SPPL2A, Signal peptide peptidase-like 2A in Homo sapiens (entries 1 to 192 of 385)

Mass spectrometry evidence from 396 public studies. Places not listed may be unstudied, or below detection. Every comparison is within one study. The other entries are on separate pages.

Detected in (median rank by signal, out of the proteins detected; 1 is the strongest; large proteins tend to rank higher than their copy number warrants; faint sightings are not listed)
• patient-derived glioblastoma cells	#220 of 4100 (1 study)
• cultured adipocytes	#580 of 6000 (1 study)
• articular chondrocytes	#920 of 7200 (1 study)
• iPSC-derived macrophages	#1000 of 5300 (3 studies, 480 to 1600)
• microglia	#1200 of 7200 (1 study)
• feces	#360 of 610 (1 study)
• PEO1 cells	#1300 of 6300 (1 study)
• urine	#710 of 1700 (6 studies, 440 to 1200)
• blood outgrowth endothelial cells	#1600 of 8300 (1 study)
• kidney endothelial cells	#1600 of 8500 (1 study)
• OV231 cells	#1500 of 7200 (1 study)
• A549-ACE2 cells (Homo sapiens with Severe acute respiratory syndrome-related coronavirus)	#1400 of 5700 (1 study)
• A549-ACE2 cells	#1400 of 5700 (1 study)
• sweat	#580 of 920 (2 studies, 570 to 590)
• A549-ACE2 cells (Homo sapiens with Severe acute respiratory syndrome coronavirus 2)	#1500 of 5700 (1 study)
• brain endothelial cells	#1800 of 8500 (1 study)
• lung endothelial cells	#1800 of 8500 (1 study)
• aortic valve	#1200 of 3800 (1 study)
• liver endothelial cells	#1900 of 8400 (1 study)
• dermal fibroblasts	#1500 of 5700 (7 studies, 940 to 3800)
• subcutaneous adipose tissue	#1300 of 3900 (1 study)
• hESC-derived organoids	#1700 of 7200 (1 study)
• aortic endothelial cells	#1900 of 8600 (1 study)
• blood	#1200 of 3400 (1 study)
• diffuse intrinsic pontine glioma cells	#1200 of 3300 (1 study)
• cardiac endothelial cells	#2000 of 8400 (1 study)
• hepatic stellate cells	#1700 of 6400 (1 study)
• brain microvascular endothelial cells	#1700 of 6300 (2 studies, 950 to 2500)
• temporal artery	#1400 of 4200 (1 study)
• skin fibroblasts	#1700 of 5700 (3 studies, 1300 to 2500)
• melanoma cells	#1900 of 7400 (1 study)
• monocyte-derived mature dendritic cells	#1400 of 3900 (1 study)
• monocyte-derived macrophages	#1800 of 5700 (6 studies, 480 to 3100)
• mature monocyte-derived dendritic cells	#1400 of 3800 (1 study)
• NCI-H2030 cells	#1700 of 5000 (1 study)
• VL-17A cells	#1800 of 6100 (1 study)
• macrophages	#1500 of 3900 (1 study)
• iPSC-derived microglia	#2000 of 6500 (3 studies, 1200 to 4500)
• mature monocyte-derived dendritic cells (Homo sapiens with human herpesvirus 1)	#1500 of 3800 (1 study)
• monocyte-derived mature dendritic cells (Homo sapiens with Human alphaherpesvirus 1)	#1500 of 3900 (1 study)
• monocyte-derived mature dendritic cells (Homo sapiens with Human alphaherpesvirus 2)	#1600 of 3900 (1 study)
• mature monocyte-derived dendritic cells (Homo sapiens with human herpesvirus 2)	#1600 of 3800 (1 study)
• Ewing sarcoma cells	#2200 of 7300 (1 study)
• occipital artery	#1700 of 4200 (1 study)
• sputum	#1400 of 2600 (1 study)
• MFM223 and MDA-MB-231 cells	#2200 of 6900 (1 study)
• mesenchymal stem cells	#1400 of 2700 (1 study)
• BT-549 cells	#2300 of 7000 (1 study)
• KGN cells	#1900 of 4600 (2 studies, 1600 to 2200)
• HBLAK cells	#1400 of 2400 (1 study)
• granulosa cells	#1900 of 4600 (2 studies, 1500 to 2300)
• DLD-1 cells	#2300 of 6400 (4 studies, 1800 to 2400)
• blood neutrophils	#1800 of 3800 (7 studies, 1200 to 2700)
• 3D bone model	#1700 of 3300 (1 study)
• esophagus	#1200 of 1900 (1 study)
• keratinocytes	#1900 of 4100 (2 studies, 1500 to 2300)
• MCF7 cells	#2300 of 6100 (18 studies, middle half 1300 to 4100)
• colorectal tumor	#2600 of 8000 (2 studies, 2600 to 2700)
• valve interstitial cells	#2600 of 7600 (1 study)
• proximal tubular epithelial cells	#2400 of 6400 (1 study)
• OVCAR-8 cells	#2300 of 6000 (1 study)
• neutrophils	#2100 of 5000 (1 study)
• LGG275 astrocytoma cells	#2200 of 5300 (1 study)
• lymphoma cell lines	#2900 of 9100 (1 study)
• H226 cells	#1700 of 3100 (1 study)
• prostate tumor orthograft (Homo sapiens with Mus musculus)	#1700 of 3100 (1 study)
• skeletal muscle myotubes	#1900 of 3600 (1 study)
• synovial fibroblasts	#2400 of 6000 (1 study)
• NCI-H660 cells	#3100 of 9500 (1 study)
• THP-1 macrophages	#2300 of 5500 (5 studies, 680 to 3300)
• patient-derived tumoroids	#2600 of 6600 (1 study)
• circulating osteoprogenitor cells	#1700 of 2900 (1 study)
• liver sinusoidal endothelial cells	#2600 of 6800 (1 study)
• coronary artery smooth muscle cells	#2000 of 4000 (1 study)
• adipose-derived stem cells	#1800 of 3100 (1 study)
• hTERT-BJ-5ta fibroblasts	#1600 of 2300 (1 study)
• A673 cells	#2500 of 5900 (2 studies, 2500 to 2600)
• cardiac microtissue	#1900 of 3300 (1 study)
• Tig120 fibroblasts	#1900 of 3500 (1 study)
• iPSC-derived neurons	#3000 of 8100 (3 studies, 1500 to 5600)
• glioma stem cells	#2800 of 7000 (1 study)
• A549 cells	#2700 of 6200 (15 studies, middle half 1900 to 3900)
• fibroblasts	#2900 of 7300 (3 studies, 1200 to 4700)
• induced hepatocytes	#2600 of 5900 (1 study)
• U251 cells	#2300 of 4500 (2 studies, 1500 to 3100)
• cardiac fibroblasts	#2200 of 3900 (1 study)
• A549 cells (Homo sapiens with Severe acute respiratory syndrome coronavirus 2)	#2100 of 3600 (1 study)
• OVCAR-3 cells	#3200 of 8700 (2 studies, 2800 to 3600)
• iPSC-derived cardioids	#2300 of 4600 (1 study)
• bone marrow mesenchymal stromal cells	#2700 of 5800 (1 study)
• HFF-1 cells	#2800 of 6500 (2 studies, 2600 to 3000)
• endothelial colony forming cells	#3200 of 8300 (1 study)
• cardiac organoids	#2800 of 6600 (1 study)
• muscle-tendon tissue	#1900 of 3000 (1 study)
• HUVEC	#3100 of 7500 (4 studies, 2000 to 3700)
• H1944 cells	#1800 of 2700 (1 study)
• CD8+ T cells	#1900 of 2900 (1 study)
• heart	#2300 of 4200 (1 study)
• iPSC-derived endothelial cells	#2900 of 6700 (1 study)
• T47D cells	#3000 of 6900 (1 study)
• induced pluripotent stem cells	#3200 of 7700 (8 studies, middle half 2800 to 3600)
• monocytes (Homo sapiens with Zika virus)	#1900 of 2800 (1 study)
• A-498 cells	#2100 of 3300 (1 study)
• iPSC-derived cardiac cells	#3000 of 6800 (1 study)
• WaGa cells (Homo sapiens with Merkel cell polyomavirus)	#2300 of 4000 (1 study)
• PSN1 cells	#3500 of 8900 (1 study)
• HT-29 cells	#3300 of 8000 (4 studies, 2300 to 4400)
• internal thoracic artery endothelial cells	#2000 of 3000 (1 study)
• glioblastoma cells	#3200 of 7200 (3 studies, 2100 to 4200)
• coronary artery endothelial cells	#2600 of 4700 (3 studies, 2100 to 3000)
• skin-derived mast cells	#2400 of 4100 (1 study)
• astrocytes	#2600 of 4800 (2 studies, 1600 to 3600)
• primary hepatocytes	#2800 of 5400 (2 studies, 2500 to 3200)
• head and neck squamous cell carcinoma tumor	#3700 of 9200 (1 study)
• tonsil	#2700 of 5000 (1 study)
• endothelial cells	#2600 of 4300 (1 study)
• MKL-1 cells (Homo sapiens with Merkel cell polyomavirus)	#2400 of 3900 (1 study)
• iPSC-derived astrocytes (Homo sapiens with JC polyomavirus)	#3400 of 7600 (1 study)
• foreskin fibroblasts	#3300 of 7200 (1 study)
• limbal epithelial stem cells	#2500 of 4100 (1 study)
• AMO-1 cells	#2800 of 5300 (1 study)
• liver	#2800 of 5200 (6 studies, 1900 to 4000)
• DU145 cells	#3000 of 6000 (1 study)
• hepatocyte spheroids	#2300 of 3400 (2 studies, 2100 to 2500)
• THP-1 cells	#3000 of 5900 (5 studies, 2000 to 4300)
• CD8+ CAR-T cells	#3200 of 6400 (1 study)
• MDA-MB-231 cells	#3200 of 6600 (6 studies, 2100 to 3700)
• skull	#2300 of 3300 (1 study)
• peripheral blood AML blasts	#3000 of 5500 (1 study)
• umbilical vein endothelial cells	#3200 of 6200 (2 studies, 2700 to 3700)
• OCI-AML3 cells	#2700 of 4300 (1 study)
• BE(2)-C cells	#3500 of 7400 (1 study)
• HT-1080 cells	#3800 of 8900 (1 study)
• skeletal muscle	#2700 of 4400 (2 studies)
• Caco-2 cells (Homo sapiens with Severe acute respiratory syndrome coronavirus 2)	#3500 of 7400 (1 study)
• thoracic aorta	#3400 of 6800 (1 study)
• peripheral blood leukemia cells	#3100 of 5600 (3 studies, 3000 to 3700)
• Caco-2 cells	#3500 of 7400 (1 study)
• RPE-1 cells	#2800 of 4600 (1 study)
• pericytes (Homo sapiens with Severe acute respiratory syndrome coronavirus 2)	#3300 of 6500 (1 study)
• Huh7 cells (Homo sapiens with Severe acute respiratory syndrome coronavirus 2)	#3600 of 7600 (1 study)
• AGS cells	#3000 of 5300 (3 studies, 2000 to 3200)
• hepatocytes	#3000 of 5100 (1 study)
• pelvis	#3100 of 5400 (1 study)
• HSMM-C3 cells	#2700 of 4100 (1 study)
• iPSC-derived cardiomyocytes	#3400 of 6400 (2 studies, 3300 to 3500)
• Huh7 cells	#3900 of 8200 (5 studies, 2400 to 6400)
• SUM159PT cells	#3300 of 6000 (2 studies, 3000 to 3600)
• Calu-3 cells (Homo sapiens with Severe acute respiratory syndrome coronavirus 2)	#3700 of 7400 (3 studies, 2000 to 3900)
• iPSC-derived midbrain dopaminergic neurons	#3500 of 6800 (2 studies, 2800 to 4300)
• iPSC-derived dopaminergic neurons	#4000 of 8800 (1 study)
• astrocytes (Homo sapiens with Human immunodeficiency virus 1 with Severe acute respiratory syndrome coronavirus 2)	#3200 of 5600 (1 study)
• ovarian tumor	#3800 of 7700 (2 studies, 3300 to 4300)
• myocardium	#3400 of 6000 (1 study)
• OV81.2 cells	#3700 of 7200 (1 study)
• cholangiocytes	#3800 of 7500 (1 study)
• retinal pigment epithelium	#3700 of 7100 (1 study)
• metastatic pancreatic ductal adenocarcinoma tumor	#3700 of 7000 (1 study)
• QBI-293 cells	#3700 of 7000 (1 study)
• SK-MEL-28 cells	#4600 of 11000 (1 study)
• MM.1S cells	#3500 of 6100 (4 studies, 3100 to 4100)
• pericytes (Homo sapiens with Human immunodeficiency virus 1 with Severe acute respiratory syndrome coronavirus 2)	#3600 of 6500 (1 study)
• astrocytes (Homo sapiens with Severe acute respiratory syndrome coronavirus 2)	#3300 of 5600 (1 study)
• A375 cells	#3500 of 6200 (7 studies, 2800 to 4700)
• U937 cells	#3200 of 5100 (2 studies, 2500 to 3900)
• SW620 cells	#3800 of 7200 (1 study)
• HEK293T cells	#3600 of 6400 (9 studies, middle half 3000 to 4400)
• THP-1 cells (Homo sapiens with Semliki Forest virus)	#3200 of 4900 (1 study)
• bronchial epithelial cells	#3400 of 5500 (1 study)
• placenta barrier model	#3800 of 7000 (1 study)
• PANC-1 cells	#4100 of 7800 (3 studies, 1800 to 4300)
• DKFZ-BT40 cells	#3500 of 5600 (1 study)
• DKFZ-BT66 cells	#3500 of 5700 (1 study)
• myotubes	#3200 of 4800 (1 study)
• HAP1 cells	#3900 of 7100 (3 studies, 3800 to 4800)
• renal proximal tubular epithelial cells (Homo sapiens with BK polyomavirus)	#4000 of 7500 (1 study)
• MRC-5 cells (Homo sapiens with Simian adenovirus Y25 with Severe acute respiratory syndrome coronavirus 2)	#3600 of 5900 (1 study)
• interventricular septum	#3500 of 5400 (1 study)
• breast tumor	#3200 of 4600 (1 study)
• CD4+ T cells	#4100 of 7700 (2 studies)
• H441 cells	#4200 of 7700 (2 studies, 3400 to 4900)
• A2780 cells	#4100 of 7600 (2 studies, 4000 to 4200)
• renal proximal tubular epithelial cells	#4100 of 7500 (1 study)
• BJ-5ta cells	#3800 of 6400 (1 study)
• H4 cells	#3400 of 5100 (1 study)
• dermal microvascular endothelial cells	#3900 of 6700 (2 studies, 3400 to 4400)
• LNCaP cells	#3900 of 6700 (3 studies, 3000 to 3900)
• HUVEC-CS cells	#3700 of 5900 (1 study)
• kidney tubular epithelial cells	#4600 of 9200 (1 study)
• Calu-3 cells	#4200 of 7400 (2 studies, 3300 to 5100)
• MRC-5 cells	#3800 of 5900 (1 study)
• vertebra	#3700 of 5700 (1 study)